**SDSL (Serine dehydratase-like) in Homo sapiens (entries 1 to 261 of 523)**

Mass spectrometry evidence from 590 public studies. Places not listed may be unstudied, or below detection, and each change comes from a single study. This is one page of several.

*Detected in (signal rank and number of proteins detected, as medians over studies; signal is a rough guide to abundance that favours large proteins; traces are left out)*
* microglia; #740 of 7200 (1 study)
* NCI-H660 cells; #960 of 9500 (1 study)
* skin-derived mast cells; #680 of 4100 (1 study)
* soleus muscle; #1000 of 5800 (1 study)
* prostate tumor orthograft (Homo sapiens with Mus musculus); #750 of 3000 (1 study)
* differentiated neural progenitor cells; #1100 of 5900 (1 study)
* melanoma cells; #1300 of 7400 (1 study)
* kidney tubules; #1000 of 5000 (1 study)
* kidney tubulointerstitium; #1200 of 6800 (1 study)
* primary hepatocytes; #1100 of 4900 (3 studies, 940 to 1400)
* brainstem; #1100 of 4000 (1 study)
* HCCLM3 cells; #1400 of 5800 (1 study)
* H1944 cells; #950 of 2700 (1 study)
* MCF7-TR cells; #1000 of 3100 (1 study)
* liver; #1300 of 4700 (19 studies, middle half 1100 to 1500)
* hepatocyte spheroids; #1100 of 3200 (3 studies, 680 to 1200)
* monocyte-derived macrophages; #1300 of 5000 (8 studies, middle half 880 to 3000)
* substantia nigra; #1400 of 5000 (2 studies, 630 to 2200)
* 22Rv1 cells; #1500 of 5200 (7 studies, 980 to 3200)
* LNCaP cells; #1600 of 6000 (7 studies, 1200 to 1800)
* hepatocytes; #1200 of 3500 (7 studies, 870 to 2100)
* kidney cortex; #1400 of 4600 (2 studies, 1000 to 1800)
* iPSC-derived cardiomyocytes; #1600 of 6200 (3 studies, 1600 to 3500)
* iPSC-derived macrophages; #1400 of 4500 (4 studies, 770 to 1800)
* BT-474 cells; #1600 of 5800 (4 studies, 1100 to 2800)
* THP-1 macrophages; #1500 of 4800 (8 studies, middle half 1500 to 1900)
* jejunal enterocytes; #1700 of 6200 (1 study)
* MCF7 and T47D cells; #1900 of 7400 (1 study)
* THP-1 cells (Homo sapiens with Mycobacterium marinum); #1300 of 3100 (1 study)
* KMS-34 cells; #1600 of 4700 (1 study)
* MFM223 and MDA-MB-231 cells; #1900 of 6900 (1 study)
* kidney; #1300 of 3200 (7 studies, 1100 to 2400)
* choroid plexus organoids; #1800 of 6300 (1 study)
* SK-BR-3 cells; #1700 of 5600 (1 study)
* pancreatic islets; #1700 of 5200 (2 studies, 1600 to 1800)
* A549-hACE2 cells; #1900 of 6700 (1 study)
* cerebral organoids; #2000 of 7200 (4 studies, 1500 to 5200)
* iPSC-derived midbrain progenitor cells; #1900 of 6700 (1 study)
* thyroid gland; #1500 of 4000 (3 studies, 780 to 2000)
* SW1463 cells; #2200 of 8600 (1 study)
* Kasumi-1 cells; #1600 of 4500 (1 study)
* T47D cells; #1700 of 4800 (7 studies, 1300 to 3700)
* A549-hACE2 cells (Homo sapiens with Severe acute respiratory syndrome coronavirus 2); #2000 of 6700 (1 study)
* A549 cells (Homo sapiens with Influenza A virus); #2000 of 7100 (4 studies, 1100 to 5500)
* H441 cells; #2100 of 7700 (2 studies, 1500 to 2800)
* adrenal medulla; #1200 of 2400 (1 study)
* MDA-MB-231-LM2 cells; #1800 of 5600 (1 study)
* TT cells; #2200 of 8100 (1 study)
* circulating osteoprogenitor cells; #1300 of 2900 (1 study)
* ovarian tumor; #2100 of 7300 (3 studies, 2100 to 2900)
* adipose tissue mast cells; #1300 of 3000 (1 study)
* germinal vesicle oocytes; #1900 of 6000 (1 study)
* AML cells; #1900 of 5700 (2 studies, 1000 to 2800)
* thyroid; #1200 of 2200 (1 study)
* low-grade serous ovarian carcinoma cell lines; #1800 of 5500 (1 study)
* intrahepatic cholangiocarcinoma cell lines; #1300 of 2700 (1 study)
* jejunal mucosa; #2000 of 6400 (1 study)
* cholangiocytes; #2200 of 7500 (1 study)
* epithelial cells; #1400 of 2900 (1 study)
* mammary epithelial and breast cancer cell lines; #1700 of 4300 (1 study)
* LS180 cells; #2700 of 11000 (1 study)
* Panc 10.05 cells; #1900 of 5500 (1 study)
* HepaRG cells; #1200 of 2200 (3 studies, 1000 to 1200)
* left atrium; #1900 of 5300 (1 study)
* 2-cell embryo; #2100 of 6100 (1 study)
* iPSC-derived microglia; #1900 of 4800 (4 studies, 990 to 2200)
* HEL cells; #2000 of 5500 (1 study)
* white matter; #2000 of 5200 (2 studies, 1200 to 2800)
* NCI-H2030 cells; #2100 of 5600 (2 studies, 1500 to 2600)
* exocrine pancreas; #2100 of 5800 (2 studies, 1900 to 2300)
* bone marrow mesenchymal stromal cells; #2100 of 5800 (1 study)
* BT12 cells; #1300 of 2400 (1 study)
* alveolar type 2 epithelial cells; #1400 of 2600 (1 study)
* MRC-5 cells; #2100 of 5900 (1 study)
* U-87 MG cells; #2400 of 7400 (3 studies, 1700 to 4100)
* mammary xenograft tumor (Homo sapiens with Mus musculus); #2500 of 8100 (1 study)
* cortical organoids; #1800 of 4100 (2 studies, 1400 to 2200)
* pancreatic cancer cell lines; #1700 of 3500 (1 study)
* left ventricle; #2100 of 5600 (4 studies, 1400 to 3700)
* RPMI-8226 cells; #2200 of 6200 (2 studies, 2100 to 2400)
* SiHa cells (Homo sapiens with Human papillomavirus type 16); #1800 of 3900 (1 study)
* exocrine pancreas parenchyma; #2200 of 5900 (1 study)
* K562 cells; #2400 of 7000 (13 studies, middle half 2000 to 3000)
* macrophages; #1800 of 3900 (1 study)
* oocytes; #1300 of 1900 (1 study)
* epithelium overlying fibroblastic foci; #1500 of 2500 (1 study)
* pelvis bone marrow; #2200 of 5500 (1 study)
* induced neurons; #2500 of 7000 (4 studies, 1600 to 3800)
* prostate cancer cells; #2900 of 9600 (1 study)
* medulloblastoma; #2700 of 8200 (1 study)
* A549 cells (Homo sapiens with Influenza B virus); #2200 of 5300 (1 study)
* medulloblastoma tumor; #2700 of 8300 (1 study)
* pancreatic neuroendocrine neoplasm; #2500 of 7000 (1 study)
* meningioma; #1400 of 2100 (1 study)
* glioblastoma cells; #2500 of 6800 (4 studies, 1400 to 4500)
* DU145 cells; #2400 of 6200 (2 studies, 2000 to 2800)
* pancreas; #2400 of 6200 (3 studies, 2300 to 3000)
* brain; #2200 of 5100 (3 studies, 2100 to 2600)
* iPSC-derived midbrain dopaminergic neurons; #2500 of 6800 (2 studies, 1700 to 3300)
* dentate gyrus; #2100 of 4900 (1 study)
* THP-1 cells; #2400 of 5900 (12 studies, middle half 1300 to 2900)
* MCF-7 cells; #2100 of 4600 (26 studies, middle half 1800 to 2500)
* GP2d cells; #2500 of 6700 (1 study)
* liver spheroids; #2400 of 5900 (1 study)
* liver metastasis; #2600 of 7000 (1 study)
* iPSC-derived astrocytes (Homo sapiens with JC polyomavirus); #2700 of 7600 (1 study)
* right atrium; #2300 of 5200 (2 studies, 2200 to 2300)
* lung adenocarcinoma cells; #2700 of 7100 (2 studies, 1900 to 3400)
* MRC-5 cells (Homo sapiens with Simian adenovirus Y25 with Severe acute respiratory syndrome coronavirus 2); #2400 of 5900 (1 study)
* A549 cells (Homo sapiens with Severe acute respiratory syndrome coronavirus 2); #2500 of 6000 (2 studies, 2300 to 2600)
* leukemic stem/progenitor cells; #2800 of 7800 (1 study)
* A549 cells; #2600 of 6500 (22 studies, middle half 1800 to 3200)
* cardiac fibroblasts; #2000 of 3900 (1 study)
* midbrain organoids; #2100 of 4400 (2 studies, 1700 to 2500)
* coronary artery smooth muscle cells; #1900 of 3600 (2 studies, 1900 to 2000)
* colon mucosa; #1800 of 3300 (3 studies, 1700 to 2700)
* MCF10A cells; #2800 of 7400 (3 studies, 900 to 5100)
* skin mast cells; #1700 of 2900 (1 study)
* left ventricle myocardium; #1700 of 2700 (1 study)
* mature monocyte-derived dendritic cells (Homo sapiens with human herpesvirus 2); #2000 of 3800 (1 study)
* THP-1 macrophages (Homo sapiens with Vaccinia virus); #2800 of 7200 (1 study)
* adrenal gland; #2600 of 6300 (3 studies, 1900 to 3100)
* NB1 cells; #3000 of 8300 (2 studies, 2400 to 3600)
* RKO cells; #2500 of 5900 (7 studies, 1900 to 4200)
* EA.hy926 cells; #2900 of 7900 (2 studies, 2200 to 3700)
* U2OS cells; #2500 of 5800 (10 studies, middle half 2300 to 3000)
* pancreatic cancer cells; #2500 of 5900 (2 studies, 1800 to 3300)
* neural stem cell spheroids; #1700 of 2600 (1 study)
* pancreatic stroma; #2400 of 5300 (1 study)
* DAOY cells; #2600 of 5900 (2 studies, 2100 to 3100)
* PNT1A cells; #2400 of 5300 (1 study)
* osteoblasts; #2800 of 7100 (1 study)
* GSC456 glioblastoma stem cells; #2800 of 7000 (1 study)
* mature monocyte-derived dendritic cells (Homo sapiens with human herpesvirus 1); #2100 of 3800 (1 study)
* HCC1937 cells; #2100 of 4100 (1 study)
* mature monocyte-derived dendritic cells; #2100 of 3800 (1 study)
* PC-3 cells; #2800 of 6900 (7 studies, 2600 to 5100)
* myocardium; #2600 of 6000 (1 study)
* LS1034 cells; #3000 of 7900 (1 study)
* synovial fibroblasts; #2600 of 6000 (1 study)
* differentiated neurons; #1900 of 3200 (1 study)
* monocyte-derived mature dendritic cells (Homo sapiens with Human alphaherpesvirus 1); #2100 of 3900 (1 study)
* TEX cells; #2800 of 6800 (1 study)
* HCT116 cells; #2700 of 6000 (25 studies, middle half 2200 to 3500)
* U937 cells; #2900 of 6800 (2 studies, 2800 to 2900)
* peripheral blood leukocytes; #2200 of 4100 (1 study)
* iPSC-derived astrocytes; #2900 of 6800 (4 studies, 1400 to 3600)
* myoblasts (Homo sapiens with Zika virus); #2000 of 3300 (1 study)
* cultured adipocytes; #2700 of 6000 (1 study)
* skin; #1900 of 3000 (1 study)
* CD34+ hematopoietic stem/progenitor cells; #2900 of 7000 (1 study)
* SaOS-2 cells; #3000 of 7000 (1 study)
* monocyte-derived mature dendritic cells; #2200 of 3900 (1 study)
* GAMG cells; #3000 of 7000 (2 studies, 1700 to 4200)
* Caco-2 cells; #2800 of 6000 (2 studies, 2700 to 2800)
* brainstem organoids; #2000 of 3000 (1 study)
* QBI-293 cells; #3000 of 7000 (1 study)
* tumor-associated macrophages; #2400 of 4700 (2 studies, 1700 to 3200)
* skeletal muscle myotubes; #2000 of 3300 (1 study)
* myotubes; #2500 of 4800 (1 study)
* cultured cancer cells; #3300 of 8300 (1 study)
* intestinal epithelial cell monolayers; #2700 of 5500 (1 study)
* myoblasts; #2100 of 3400 (1 study)
* cancer cell lines; #3000 of 6900 (2 studies, 1900 to 4100)
* heart left ventricle; #3000 of 6800 (2 studies, 2800 to 3200)
* MDA-MB-231 cells; #2700 of 5700 (18 studies, middle half 2200 to 3400)
* AsPC-1 cells; #2700 of 5300 (2 studies, 2200 to 3100)
* pancreatic tumor; #3300 of 8200 (2 studies, 2900 to 3700)
* LGG275 astrocytoma cells; #2700 of 5300 (1 study)
* C3A cells; #2200 of 3400 (1 study)
* lung; #3600 of 9800 (2 studies, 3600 to 3700)
* tumor; #2900 of 6200 (1 study)
* Huh1 cells; #2800 of 5900 (2 studies, 2500 to 3100)
* granulosa cells; #2700 of 5200 (2 studies, 1800 to 3500)
* SUM159PT cells; #2800 of 5600 (3 studies, 2000 to 3000)
* ABC-1 cells; #2100 of 3300 (1 study)
* NCI-H929 cells; #3400 of 8500 (1 study)
* A549 cells (Homo sapiens with Simian adenovirus Y25 with Severe acute respiratory syndrome coronavirus 2); #3000 of 6400 (1 study)
* A549-ACE2 cells (Homo sapiens with Severe acute respiratory syndrome coronavirus 2); #2900 of 6000 (2 studies, 2100 to 3700)
* dermal fibroblasts; #3100 of 7100 (2 studies, 1700 to 4600)
* kidney tubular epithelial cells; #3600 of 9200 (1 study)
* mobilized peripheral blood CD34+ cells; #3500 of 8300 (1 study)
* pericytes; #3100 of 6500 (1 study)
* SW480 cells; #3400 of 7900 (5 studies, 1300 to 5500)
* A549-ACE2 cells; #3000 of 6000 (2 studies, 2400 to 3600)
* pericytes (Homo sapiens with Severe acute respiratory syndrome coronavirus 2); #3100 of 6500 (1 study)
* sensorimotor cortex; #2200 of 3200 (1 study)
* colorectal tumor; #3000 of 6100 (3 studies, 2100 to 4200)
* giant cell tumor of bone cells; #3200 of 7000 (1 study)
* monocyte-derived mature dendritic cells (Homo sapiens with Human alphaherpesvirus 2); #2400 of 3900 (1 study)
* skin fibroblasts; #3300 of 7300 (2 studies, 2800 to 3800)
* colon; #2900 of 5800 (2 studies, 1500 to 4400)
* bone marrow mesenchymal stem cells; #3300 of 7100 (1 study)
* H1299 cells; #3300 of 7300 (3 studies, 2800 to 4700)
* pericytes (Homo sapiens with Human immunodeficiency virus 1 with Severe acute respiratory syndrome coronavirus 2); #3100 of 6500 (1 study)
* OVSAHO cells; #2700 of 5000 (1 study)
* SCaBER cells; #2900 of 5400 (1 study)
* SET-2 cells; #3000 of 5900 (1 study)
* SNU-423 cells; #3200 of 6600 (1 study)
* mesenchymal stem cells; #3400 of 7500 (1 study)
* SK-MEL-28 cells; #4100 of 11000 (1 study)
* frontal cortex; #2900 of 5500 (2 studies, 2400 to 3500)
* pleura; #3000 of 5500 (1 study)
* HEK293 Flp-In cells; #3700 of 8400 (1 study)
* brain organoids (Homo sapiens with Oropouche virus); #2900 of 5200 (1 study)
* breast tumor; #2800 of 4900 (3 studies, 2500 to 3000)
* renal proximal tubular epithelial cells; #3500 of 7500 (1 study)
* cervical squamous cell carcinoma cells; #3200 of 6300 (1 study)
* SW1990 cells; #3400 of 7000 (1 study)
* pancreatic duct-like organoids; #2600 of 4200 (1 study)
* NIH:OVCAR-3 cells; #2900 of 4900 (1 study)
* NB4 cells; #2900 of 4900 (2 studies, 1500 to 4200)
* A2780 cells; #3500 of 7300 (3 studies, 980 to 4700)
* cancer-associated fibroblasts; #3400 of 6700 (2 studies, 2400 to 4300)
* bronchoalveolar lavage fluid; #2800 of 4600 (1 study)
* hippocampus; #2700 of 4200 (3 studies, 2200 to 3200)
* vertebra bone marrow; #3100 of 5400 (1 study)
* SK-N-SH cells (Homo sapiens with Severe acute respiratory syndrome coronavirus 2); #2800 of 4600 (1 study)
* 143B cells; #2800 of 4500 (1 study)
* SU.86.86 cells; #3700 of 7900 (1 study)
* MIA PaCa-2 cells; #3400 of 6500 (6 studies, 2100 to 4000)
* carotid atherosclerotic plaque; #2800 of 4400 (1 study)
* A375 cells; #3700 of 8000 (4 studies, 2800 to 5700)
* SKOV3-IP1 cells; #3300 of 6300 (1 study)
* fibroblasts; #3200 of 6000 (2 studies, 1800 to 4700)
* cardiac endothelial cells; #3900 of 8400 (1 study)
* EBC-1 cells; #3600 of 7100 (1 study)
* synovial membrane; #3500 of 7000 (1 study)
* Hep3B2.1-7 cells; #3500 of 6600 (1 study)
* HEK293T cells; #3600 of 7000 (14 studies, middle half 2900 to 4900)
* lung tumor; #3200 of 5700 (2 studies, 3100 to 3300)
* MM.1S cells; #3400 of 6400 (4 studies, 3000 to 4600)
* renal proximal tubular epithelial cells (Homo sapiens with BK polyomavirus); #3700 of 7500 (1 study)
* high-grade glioma; #2900 of 4600 (1 study)
* umbilical vein endothelial cells; #3300 of 5900 (2 studies, 3000 to 3600)
* LX-2 cells; #3700 of 7300 (2 studies, 3600 to 3800)
* KM12C cells; #3600 of 6800 (1 study)
* HT-29 cells; #4000 of 8300 (4 studies, 3000 to 5200)
* BT-549 cells; #3300 of 5900 (2 studies, 2200 to 4500)
* mesangial cells; #3600 of 6800 (1 study)
* OCI-AML3 cells; #3200 of 5200 (2 studies, 2400 to 3900)
* testis; #3300 of 5700 (1 study)
* colon cancer cells; #3400 of 6100 (1 study)
* LNCaP AI cells; #3600 of 6700 (1 study)
* T-REx-293 cells; #3700 of 7100 (2 studies, 3600 to 3800)
* THP-1 cells (Homo sapiens with Semliki Forest virus); #3100 of 4900 (1 study)
* VCaP cells; #3500 of 6300 (2 studies, 3400 to 3600)
* Calu-3 cells (Homo sapiens with Severe acute respiratory syndrome coronavirus 2); #3800 of 7500 (2 studies, 3000 to 4700)
* HEL92.1.7 cells; #3400 of 5800 (1 study)
* cultured breast cell line; #3700 of 6900 (1 study)
* lung endothelial cells; #4100 of 8500 (1 study)
* temporal cortex; #3300 of 5300 (1 study)
* LM2 cells; #3800 of 7400 (1 study)
* prefrontal cortex; #4100 of 8500 (1 study)
* DLD-1 cells; #4300 of 9300 (2 studies, 2700 to 6000)
* LPS141 cells; #3700 of 6600 (1 study)
* interventricular septum; #3300 of 5400 (1 study)
* osteosarcoma cells; #3800 of 7100 (1 study)
* CA1 region of hippocampus; #3300 of 5300 (1 study)
* U1 cells (Homo sapiens with Human immunodeficiency virus 1); #3600 of 6400 (1 study)
* kidney endothelial cells; #4200 of 8500 (1 study)